== Homo sapiens KRT10 (Keratin, type I cytoskeletal 10) ==

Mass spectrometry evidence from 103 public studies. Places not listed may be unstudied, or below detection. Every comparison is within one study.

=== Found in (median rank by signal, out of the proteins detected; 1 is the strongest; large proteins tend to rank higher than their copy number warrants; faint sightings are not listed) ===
• epidermis of skin equivalent: rank 1 of 3700 (1 study)
• stratum corneum: rank 2 of 1800 (2 studies, 1 to 3)
• skin dermal-epidermal junction: rank 2 of 920 (1 study)
• organotypic epidermis: rank 10 of 6700 (1 study)
• epidermis: rank 4 of 1000 (5 studies, 1 to 17)
• skin: rank 7 of 1700 (15 studies, middle half 4 to 15)
• skin epidermis: rank 3 of 240 (1 study)
• skin organoid epidermis: rank 17 of 7100 (1 study)
• melanoma: rank 20 of 7300 (1 study)
• sweat: rank 8 of 940 (1 study)
• dental plaque (microbial community with Homo sapiens): rank 16 of 2500 (1 study)
• epidermal keratinocytes: rank 23 of 2900 (3 studies, 3 to 140)
• oral squamous cell carcinoma: rank 31 of 4600 (1 study)
• inner foreskin: rank 12 of 580 (1 study)
• fingerprint skin: rank 4 of 57 (1 study)
• outer foreskin: rank 13 of 600 (1 study)
• dermis: rank 44 of 1800 (2 studies, 31 to 58)
• HGEK-16 gingival keratinocytes (Homo sapiens with Aggregatibacter aphrophilus with Aggregatibacter actinomycetemcomitans): rank 62 of 3300 (1 study)
• HGEK-16 gingival keratinocytes (Homo sapiens with Aggregatibacter actinomycetemcomitans): rank 64 of 3300 (1 study)
• wound fluid: rank 34 of 750 (1 study)
• skin tumor: rank 110 of 6500 (1 study)
• head and neck squamous cell carcinoma tumor: rank 130 of 9200 (1 study)
• saliva (microbial community with Homo sapiens): rank 55 of 1400 (1 study)
• gingival epithelial cells: rank 62 of 1100 (1 study)
• HGEK-16 gingival keratinocytes: rank 110 of 3100 (1 study)
• gingival crevicular fluid (Homo sapiens with microbial community): rank 130 of 2500 (1 study)
• keratinocytes: rank 160 of 3900 (4 studies, 28 to 690)
• oral squamous cell carcinoma tissue: rank 110 of 1700 (1 study)
• hair shaft: rank 70 of 440 (2 studies, 56 to 85)
• saliva: rank 96 of 750 (10 studies, middle half 76 to 210)
• melanoma tumor: rank 200 of 2700 (1 study)
• esophageal epithelium: rank 190 of 2500 (1 study)
• dermal interstitial fluid: rank 180 of 1300 (1 study)
• dermal fibroblasts: rank 290 of 2900 (3 studies, 120 to 380)
• tumor interstitial fluid: rank 250 of 2200 (1 study)
• sputum: rank 190 of 1200 (4 studies, 92 to 350)
• HSC-6 cells: rank 340 of 3200 (1 study)
• esophagus: rank 440 of 3400 (5 studies, 100 to 830)
• HaCaT cells: rank 480 of 3000 (6 studies, 21 to 1600)
• lung tumor: rank 650 of 4100 (2 studies, 390 to 910)
• teratoma: rank 610 of 3400 (1 study)
• vagina (microbial community with Homo sapiens): rank 250 of 520 (1 study)
• OKF6/TERT1 cells: rank 740 of 4100 (1 study)
• A431/CCKBR cells: rank 700 of 3500 (1 study)
• N/TERT-1 keratinocytes: rank 1000 of 6900 (1 study)
• seminal vesicle: rank 540 of 1800 (1 study)
• SCC13 cells: rank 900 of 4400 (1 study)
• SCC-25 cells: rank 810 of 3300 (1 study)
• thyroid: rank 680 of 2200 (1 study)
• tonsil: rank 890 of 3600 (2 studies, 280 to 1500)
• SiHa cells: rank 620 of 1400 (1 study)
• upper respiratory tract swabs (Homo sapiens with Severe acute respiratory syndrome coronavirus 2): rank 650 of 1200 (1 study)
• anus: rank 1200 of 2600 (1 study)
• GAMG cells: rank 2100 of 7400 (1 study)
• placenta: rank 1500 of 2500 (1 study)
• endometrium: rank 2000 of 4000 (1 study)
• N/TERT keratinocytes: rank 2300 of 4700 (1 study)
• occipital cortex: rank 2300 of 3800 (1 study)
• cerebellum: rank 2500 of 3900 (1 study)
• adrenal gland: rank 2400 of 3600 (1 study)

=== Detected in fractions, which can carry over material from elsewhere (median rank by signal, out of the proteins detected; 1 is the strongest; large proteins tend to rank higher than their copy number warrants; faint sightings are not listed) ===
• skin, soluble ECM extract: rank 1 of 700 (1 study)
• skin, amyloid fibril extract: rank 2 of 1900 (1 study)
• skin, cellular extract: rank 35 of 1500 (1 study)
• wound fluid, peptide fraction (<30 kDa filtrate): rank 46 of 840 (1 study)
• keratinocytes, integrin adhesion complexes: rank 64 of 1500 (1 study)
• HaCaT cells, cell surface: rank 58 of 1100 (1 study)
• wastewater, soluble fraction (Homo sapiens with Sus scrofa with Gallus gallus with Bos taurus with Rattus norvegicus with Mus musculus): rank 61 of 620 (1 study)
• palmar fascia, decellularized extracellular matrix: rank 53 of 430 (1 study)
• N/TERT keratinocytes, culture medium: rank 81 of 740 (1 study)
• N/TERT keratinocytes, cell surface: rank 270 of 2800 (1 study)
• HaCaT cells, culture medium: rank 200 of 980 (2 studies, 110 to 280)
• A431 cells, culture medium: rank 300 of 1100 (1 study)

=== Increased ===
• 1 month after non-surgical periodontal treatment vs before treatment — saliva of adults with stage III grade C periodontitis — 1.9× (n=10)
• 6 months after non-surgical periodontal treatment vs before treatment — saliva of adults with stage III grade C periodontitis — 2× (n=10)
• abrocitinib 4 weeks vs before treatment, lesional skin — skin tape strips from adults with moderate-to-severe atopic dermatitis, abrocitinib arm — 3.7× (n=11)

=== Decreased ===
• active eosinophilic esophagitis vs controls without active disease — esophageal biopsies from people — 1.9× (n=15)
• Barrett's esophagus vs normal esophagus — esophageal biopsies from humans — 6.4× (n=5)
• lesional vs non-lesional skin of psoriasis patients — laser-microdissected inner epidermis (excluding stratum corneum) of human skin biopsies — 2× (n=8)
• lesional psoriasis skin vs healthy control skin — laser-microdissected inner epidermis (excluding stratum corneum) of human skin biopsies — 2.3× (n=8)
• psoriatic lesional skin vs healthy skin — skin biopsies of human volunteers and psoriasis patients — 2.3× (n=5)
• lesional vs normally looking skin of psoriasis patients — skin biopsies of human volunteers and psoriasis patients — 2× (n=5)

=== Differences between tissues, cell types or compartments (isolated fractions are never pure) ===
• cultured fibroblasts vs cultured keratinocytes — Homo sapiens — 19× lower (n=5)
• SCC-25 cells vs HSC-6 cells — Homo sapiens — 2.5× lower (n=3)

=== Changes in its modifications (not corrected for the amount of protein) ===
• T299 phosphorylation (P13645): 10% serum (10 min) vs untreated — human HaCaT cells — 15× higher (n=4)